**Protein content of normal human thyroid tissue collected at autopsy (rows 1–365 of 2192)**

Histologically normal thyroid taken at autopsy was pooled, digested with trypsin and profiled by label-free LC-MS/MS. The thyroid stores its hormone precursor, thyroglobulin, in follicular colloid, from which thyroid hormones are released.

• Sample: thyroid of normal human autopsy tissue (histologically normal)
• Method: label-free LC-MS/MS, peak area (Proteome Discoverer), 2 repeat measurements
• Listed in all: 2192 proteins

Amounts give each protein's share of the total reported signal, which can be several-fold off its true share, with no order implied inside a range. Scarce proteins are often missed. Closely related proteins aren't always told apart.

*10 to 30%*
• TG Thyroglobulin

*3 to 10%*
• ALB Albumin
• HBA1 Hemoglobin subunit alpha
• HBB Hemoglobin subunit beta
• HBD Hemoglobin subunit delta

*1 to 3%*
• ACTA2 Actin, aortic smooth muscle
• ACTB Actin, cytoplasmic 1
• H2AC20 Histone H2A type 2-C
• H2AC6 Histone H2A type 1-C
• H2AX Histone H2AX
• H2AZ1 Histone H2A.Z
• H4C1 Histone H4

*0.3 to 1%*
• ACTBL2 Beta-actin-like protein 2
• APOA1 Apolipoprotein A-I
• ATP5F1A ATP synthase F(1) complex subunit alpha, mitochondrial
• ATP5F1B ATP synthase F(1) complex subunit beta, mitochondrial
• CTSB Cathepsin B
• GSTP1 Glutathione S-transferase P
• H1-3 Histone H1.3
• H1-4 Histone H1.4
• H2AC21 Histone H2A type 2-B
• H3-3A Histone H3.3
• H3C15 Histone H3.2
• IGHG1 Immunoglobulin heavy constant gamma 1
• MDH2 Malate dehydrogenase, mitochondrial
• POTEI POTE ankyrin domain family member I
• POTEJ POTE ankyrin domain family member J
• TF Serotransferrin
• VIM Vimentin

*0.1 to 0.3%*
• A2M Alpha-2-macroglobulin
• ACO2 Aconitate hydratase, mitochondrial
• AK7 Adenylate kinase 7
• ALDH1A1 Aldehyde dehydrogenase 1A1
• ANXA2 Annexin A2
• ANXA5 Annexin A5
• APOH Beta-2-glycoprotein 1
• C4A Complement C4-A
• C4B Complement C4-B
• CA1 Carbonic anhydrase 1
• CALM2 Calmodulin-2
• CALR Calreticulin
• CLU Clusterin
• COL6A3 Collagen alpha-3(VI) chain
• COX4I1 Cytochrome c oxidase subunit 4 isoform 1, mitochondrial
• COX7A2 Cytochrome c oxidase subunit 7A2, mitochondrial
• DES Desmin
• EEF1A1 Elongation factor 1-alpha 1
• EEF1A2 Elongation factor 1-alpha 2
• ENO1 Alpha-enolase
• FGA Fibrinogen alpha chain
• FGB Fibrinogen beta chain
• FGG Fibrinogen gamma chain
• GAPDH Glyceraldehyde-3-phosphate dehydrogenase
• GFAP Glial fibrillary acidic protein
• H2BC1 Histone H2B type 1-A
• H2BC12 Histone H2B type 1-K
• H2BC19P Putative histone H2B type 2-D
• H2BC26 Histone H2B type 3-B
• HP Haptoglobin
• HPR Haptoglobin-related protein
• HPX Hemopexin
• HSP90AA1 Heat shock protein HSP 90-alpha
• HSP90AB1 Heat shock protein HSP 90-beta
• HSP90B1 Endoplasmin
• HSPA2 Heat shock-related 70 kDa protein 2
• HSPA5 Endoplasmic reticulum chaperone BiP
• HSPA8 Heat shock cognate 71 kDa protein
• HSPA9 Stress-70 protein, mitochondrial
• HSPB1 Heat shock protein beta-1
• HSPD1 60 kDa heat shock protein, mitochondrial
• IGHA1 Immunoglobulin heavy constant alpha 1
• IGHG3 Immunoglobulin heavy constant gamma 3
• IGKC Immunoglobulin kappa constant
• KRT8 Keratin, type II cytoskeletal 8
• KRT85 Keratin, type II cuticular Hb5
• MIF Macrophage migration inhibitory factor
• MT1G Metallothionein-1G
• PDIA3 Protein disulfide-isomerase A3
• PEBP1 Phosphatidylethanolamine-binding protein 1
• PFN1 Profilin-1
• PGK1 Phosphoglycerate kinase 1
• PKM Pyruvate kinase PKM
• PPIA Peptidyl-prolyl cis-trans isomerase A
• PPIB Peptidyl-prolyl cis-trans isomerase B
• PRDX1 Peroxiredoxin-1
• PRDX2 Peroxiredoxin-2
• PRDX3 Thioredoxin-dependent peroxide reductase, mitochondrial
• PRDX5 Peroxiredoxin-5, mitochondrial
• SERPINA1 Alpha-1-antitrypsin
• TNRC6A Trinucleotide repeat-containing gene 6A protein
• TPO Thyroid peroxidase
• TUBA1C Tubulin alpha-1C chain
• TUBA3D Tubulin alpha-3D chain
• TUBA4A Tubulin alpha-4A chain
• TUBA8 Tubulin alpha-8 chain
• TUBB Tubulin beta chain
• YWHAZ 14-3-3 protein zeta/delta

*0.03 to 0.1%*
• ACADVL Very long-chain specific acyl-CoA dehydrogenase, mitochondrial
• ACAT1 Acetyl-CoA acetyltransferase, mitochondrial
• ACTN1 Alpha-actinin-1
• ACTN4 Alpha-actinin-4
• AHNAK Neuroblast differentiation-associated protein AHNAK
• AHSG Alpha-2-HS-glycoprotein
• AK2 Adenylate kinase 2, mitochondrial
• ALDH1A2 Retinal dehydrogenase 2
• ALDH1A3 Retinaldehyde dehydrogenase 3
• ALDH1B1 Aldehyde dehydrogenase X, mitochondrial
• ALDH2 Aldehyde dehydrogenase, mitochondrial
• ALDH9A1 4-trimethylaminobutyraldehyde dehydrogenase
• ALDOA Fructose-bisphosphate aldolase A
• ANXA1 Annexin A1
• ANXA3 Annexin A3
• ANXA6 Annexin A6
• APMAP Adipocyte plasma membrane-associated protein
• APOA2 Apolipoprotein A-II
• APOA4 Apolipoprotein A-IV
• ARF3 ADP-ribosylation factor 3
• ARHGEF12 Rho guanine nucleotide exchange factor 12
• ATP1A1 Sodium/potassium-transporting ATPase subunit alpha-1
• ATP5F1C ATP synthase F(1) complex subunit gamma, mitochondrial
• ATP5MF ATP synthase F(0) complex subunit f, mitochondrial
• ATP5PD ATP synthase peripheral stalk subunit d, mitochondrial
• ATP5PO ATP synthase peripheral stalk subunit OSCP, mitochondrial
• B2M Beta-2-microglobulin
• BGN Biglycan
• C3 Complement C3
• CANX Calnexin
• CBR1 Carbonyl reductase [NADPH] 1
• CD59 CD59 glycoprotein
• CD81 CD81 antigen
• CKMT1A Creatine kinase U-type, mitochondrial
• CLTC Clathrin heavy chain 1
• CNDP2 Cytosolic non-specific dipeptidase
• COL6A1 Collagen alpha-1(VI) chain
• COL6A2 Collagen alpha-2(VI) chain
• COX5B Cytochrome c oxidase subunit 5B, mitochondrial
• CP Ceruloplasmin
• CPQ Carboxypeptidase Q
• CRYAB Alpha-crystallin B chain
• CS Citrate synthase, mitochondrial
• CYC1 Cytochrome c1, heme protein, mitochondrial
• CYCS Cytochrome c
• DECR1 2,4-dienoyl-CoA reductase [(3E)-enoyl-CoA-producing], mitochondrial
• DEFA3 Neutrophil defensin 3
• DLST Dihydrolipoyllysine-residue succinyltransferase component of 2-oxoglutarate dehydrogenase complex, mitochondrial
• ECHS1 Enoyl-CoA hydratase, mitochondrial
• EEF2 Elongation factor 2
• ENO2 Gamma-enolase
• ENO3 Beta-enolase
• ERP29 Endoplasmic reticulum resident protein 29
• EZR Ezrin
• FBN1 Fibrillin-1
• FH Fumarate hydratase, mitochondrial
• FHL1 Four and a half LIM domains protein 1
• FLNA Filamin-A
• GANAB Neutral alpha-glucosidase AB
• GATD3B Glutamine amidotransferase-like class 1 domain-containing protein 3B, mitochondrial
• GC Vitamin D-binding protein
• GLUD1 Glutamate dehydrogenase 1, mitochondrial
• GLUD2 Glutamate dehydrogenase 2, mitochondrial
• GOT2 Aspartate aminotransferase, mitochondrial
• GPI Glucose-6-phosphate isomerase
• GPX3 Glutathione peroxidase 3
• H1-0 Histone H1.0
• H1-1 Histone H1.1
• H1-6 Histone H1t
• HADHA Trifunctional enzyme subunit alpha, mitochondrial
• HADHB Trifunctional enzyme subunit beta, mitochondrial
• HMGB1 High mobility group protein B1
• HNRNPD Heterogeneous nuclear ribonucleoprotein D0
• HNRNPK Heterogeneous nuclear ribonucleoprotein K
• HSD17B10 3-hydroxyacyl-CoA dehydrogenase type-2
• HSPA1B Heat shock 70 kDa protein 1B
• HSPA1L Heat shock 70 kDa protein 1-like
• HSPA6 Heat shock 70 kDa protein 6
• HSPE1 10 kDa heat shock protein, mitochondrial
• IDH2 Isocitrate dehydrogenase [NADP], mitochondrial
• IGHA2 Immunoglobulin heavy constant alpha 2
• IGHG2 Immunoglobulin heavy constant gamma 2
• IGHG4 Immunoglobulin heavy constant gamma 4
• IGLC2 Immunoglobulin lambda constant 2
• IGLC7 Immunoglobulin lambda constant 7
• IGLL5 Immunoglobulin lambda-like polypeptide 5
• INA Alpha-internexin
• IYD Iodotyrosine deiodinase 1
• KRT18 Keratin, type I cytoskeletal 18
• KRT4 Keratin, type II cytoskeletal 4
• KRT5 Keratin, type II cytoskeletal 5
• KRT6A Keratin, type II cytoskeletal 6A
• KRT6B Keratin, type II cytoskeletal 6B
• KRT7 Keratin, type II cytoskeletal 7
• KRT79 Keratin, type II cytoskeletal 79
• LDHA L-lactate dehydrogenase A chain
• LDHB L-lactate dehydrogenase B chain
• LGALS1 Galectin-1
• LGALS3BP Galectin-3-binding protein
• LMNA Prelamin-A/C
• LUM Lumican
• MDH1 Malate dehydrogenase, cytoplasmic
• MSN Moesin
• MT-CO2 Cytochrome c oxidase subunit 2
• MT1H Metallothionein-1H
• MYH7 Myosin-7
• MYH9 Myosin-9
• MYL1 Myosin light chain 1/3, skeletal muscle isoform
• MYL4 Myosin light chain 4
• MYL6 Myosin light polypeptide 6
• MYL6B Myosin light chain 6B
• NEFH Neurofilament heavy polypeptide
• NEFL Neurofilament light polypeptide
• NEFM Neurofilament medium polypeptide
• NIPSNAP2 Protein NipSnap homolog 2
• NME1 Nucleoside diphosphate kinase A
• NME2P1 Putative nucleoside diphosphate kinase
• NNT NAD(P) transhydrogenase, mitochondrial
• ORM1 Alpha-1-acid glycoprotein 1
• P4HB Protein disulfide-isomerase
• PARK7 Parkinson disease protein 7
• PCBP1 Poly(rC)-binding protein 1
• PCBP3 Poly(rC)-binding protein 3
• PDIA4 Protein disulfide-isomerase A4
• PDIA6 Protein disulfide-isomerase A6
• PGAM2 Phosphoglycerate mutase 2
• PGK2 Phosphoglycerate kinase 2
• PHB1 Prohibitin 1
• PHB2 Prohibitin-2
• PKLR Pyruvate kinase PKLR
• PPP3CA Protein phosphatase 3 catalytic subunit alpha
• PPP3CB Serine/threonine-protein phosphatase 2B catalytic subunit beta isoform
• PRDX6 Peroxiredoxin-6
• PRELP Prolargin
• PRPH Peripherin
• PSAP Prosaposin
• PZP Pregnancy zone protein
• RDX Radixin
• RPL11 Large ribosomal subunit protein uL5
• RPL27A Large ribosomal subunit protein uL15
• RPLP0 Large ribosomal subunit protein uL10
• RPLP2 Large ribosomal subunit protein P2
• RPS5 Small ribosomal subunit protein uS7
• S100A6 Protein S100-A6
• SELENBP1 Methanethiol oxidase
• SFN 14-3-3 protein sigma
• SLC25A3 Solute carrier family 25 member 3
• SLC25A31 ADP/ATP translocase 4
• SLC25A4 ADP/ATP translocase 1
• SLC25A5 ADP/ATP translocase 2
• SLC25A6 ADP/ATP translocase 3
• SOD1 Superoxide dismutase [Cu-Zn]
• SOD3 Extracellular superoxide dismutase [Cu-Zn]
• SORD Sorbitol dehydrogenase
• SQOR Sulfide:quinone oxidoreductase, mitochondrial
• SUCLG2 Succinate--CoA ligase [GDP-forming] subunit beta, mitochondrial
• TALDO1 Transaldolase
• TFF3 Trefoil factor 3
• TMT1A Thiol S-methyltransferase TMT1A
• TNNC1 Troponin C, slow skeletal and cardiac muscles
• TNNI1 Troponin I, slow skeletal muscle
• TPI1 Triosephosphate isomerase
• TPM1 Tropomyosin alpha-1 chain
• TPM2 Tropomyosin beta chain
• TPM3 Tropomyosin alpha-3 chain
• TPM4 Tropomyosin alpha-4 chain
• TRAP1 Heat shock protein 75 kDa, mitochondrial
• TUBB2A Tubulin beta-2A chain
• TUBB2B Tubulin beta-2B chain
• TUBB3 Tubulin beta-3 chain
• TUBB4A Tubulin beta-4A chain
• TUBB4B Tubulin beta-4B chain
• TUFM Elongation factor Tu, mitochondrial
• UQCR10 Cytochrome b-c1 complex subunit 9
• UQCRC1 Cytochrome b-c1 complex subunit 1, mitochondrial
• UQCRC2 Cytochrome b-c1 complex subunit 2, mitochondrial
• UQCRH Cytochrome b-c1 complex subunit 6, mitochondrial
• VCP Transitional endoplasmic reticulum ATPase
• VDAC1 Non-selective voltage-gated ion channel VDAC1
• VDAC2 Non-selective voltage-gated ion channel VDAC2
• VDAC3 Non-selective voltage-gated ion channel VDAC3
• VILL Villin-like protein
• YWHAB 14-3-3 protein beta/alpha
• YWHAE 14-3-3 protein epsilon
• YWHAG 14-3-3 protein gamma
• YWHAH 14-3-3 protein eta
• YWHAQ 14-3-3 protein theta

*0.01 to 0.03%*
• A1BG Alpha-1B-glycoprotein
• AHCY Adenosylhomocysteinase
• AKR1A1 Aldo-keto reductase family 1 member A1
• AKR7A3 Aldo-keto reductase family 7 member A3
• APOC3 Apolipoprotein C-III
• ATP1A3 Sodium/potassium-transporting ATPase subunit alpha-3
• ATP5MG ATP synthase F(0) complex subunit g, mitochondrial
• BPGM Bisphosphoglycerate mutase
• CA2 Carbonic anhydrase 2
• CAVIN1 Caveolae-associated protein 1
• CBR3 Carbonyl reductase [NADPH] 3
• CFL2 Cofilin-2
• COX5A Cytochrome c oxidase subunit 5A, mitochondrial
• COX6B1 Cytochrome c oxidase subunit 6B1
• CPVL Probable serine carboxypeptidase CPVL
• CTSD Cathepsin D
• DLAT Dihydrolipoyllysine-residue acetyltransferase component of pyruvate dehydrogenase complex, mitochondrial
• ECH1 Delta(3,5)-Delta(2,4)-dienoyl-CoA isomerase, mitochondrial
• ECI1 Enoyl-CoA delta isomerase 1, mitochondrial
• EFEMP1 EGF-containing fibulin-like extracellular matrix protein 1
• ETFA Electron transfer flavoprotein subunit alpha, mitochondrial
• ETFB Electron transfer flavoprotein subunit beta
• F2 Prothrombin
• FBN2 Fibrillin-2
• FKBP2 Peptidyl-prolyl cis-trans isomerase FKBP2
• GCSH Glycine cleavage system H protein, mitochondrial
• GOT1 Aspartate aminotransferase, cytoplasmic
• GSN Gelsolin
• HIBADH 3-hydroxyisobutyrate dehydrogenase, mitochondrial
• HNRNPA2B1 Heterogeneous nuclear ribonucleoproteins A2/B1
• HNRNPC Heterogeneous nuclear ribonucleoproteins C1/C2
• HSP90AB3P Putative heat shock protein HSP 90-beta-3
• IGHM Immunoglobulin heavy constant mu
• IGKV2-28 Immunoglobulin kappa variable 2-28
• IGKV2D-30 Immunoglobulin kappa variable 2D-30
• IMMT MICOS complex subunit MIC60
• KNG1 Kininogen-1
• KRT2 Keratin, type II cytoskeletal 2 epidermal
• KRT73 Keratin, type II cytoskeletal 73
• KRT77 Keratin, type II cytoskeletal 1b
• LONP1 Lon protease homolog, mitochondrial
• MAOA Amine oxidase [flavin-containing] A
• MYCBP2 E3 ubiquitin-protein ligase MYCBP2
• NDUFA4 Cytochrome c oxidase subunit NDUFA4
• NME2 Nucleoside diphosphate kinase B
• NPM1 Nucleophosmin
• OGDH 2-oxoglutarate dehydrogenase complex component E1
• OXCT1 Succinyl-CoA:3-ketoacid coenzyme A transferase 1, mitochondrial
• PCBP2 Poly(rC)-binding protein 2
• PCK2 Phosphoenolpyruvate carboxykinase [GTP], mitochondrial
• PCYOX1 Prenylcysteine oxidase 1
• PDHB Pyruvate dehydrogenase E1 component subunit beta, mitochondrial
• PPA2 Inorganic pyrophosphatase 2, mitochondrial
• PRDX4 Peroxiredoxin-4
• PTGES3 Prostaglandin E synthase 3
• RAC1 Ras-related C3 botulinum toxin substrate 1
• RACK1 Small ribosomal subunit protein RACK1
• RAN GTP-binding nuclear protein Ran
• RPL12 Large ribosomal subunit protein uL11
• RPL14 Large ribosomal subunit protein eL14
• RPL30 Large ribosomal subunit protein eL30
• RPLP1 Large ribosomal subunit protein P1
• RPN1 Dolichyl-diphosphooligosaccharide--protein glycosyltransferase subunit 1
• RPS25 Small ribosomal subunit protein eS25
• RPS3 Small ribosomal subunit protein uS3
• RPS8 Small ribosomal subunit protein eS8
• RPSA Small ribosomal subunit protein uS2
• SCARB2 Lysosome membrane protein 2
• SDHA Succinate dehydrogenase [ubiquinone] flavoprotein subunit, mitochondrial
• SPTAN1 Spectrin alpha chain, non-erythrocytic 1
• SUCLG1 Succinate--CoA ligase [ADP/GDP-forming] subunit alpha, mitochondrial
• SYNCRIP Heterogeneous nuclear ribonucleoprotein Q
• TKT Transketolase
• TPP1 Tripeptidyl-peptidase 1
• TUBB6 Tubulin beta-6 chain
• TXN Thioredoxin
• TXNDC5 Thioredoxin domain-containing protein 5
• UBA1 Ubiquitin-like modifier-activating enzyme 1
• VTN Vitronectin
• WDR1 WD repeat-containing protein 1
• XRCC6 X-ray repair cross-complementing protein 6

Thyroglobulin ranks first, consistent with the colloid-filled follicles that make up much of the gland. Blood and plasma proteins such as hemoglobin, albumin, transferrin and immunoglobulins also rank high, as expected in well-perfused tissue collected at autopsy. Closely related actins, histones and hemoglobin chains share peptides, so their individual values are not cleanly separated.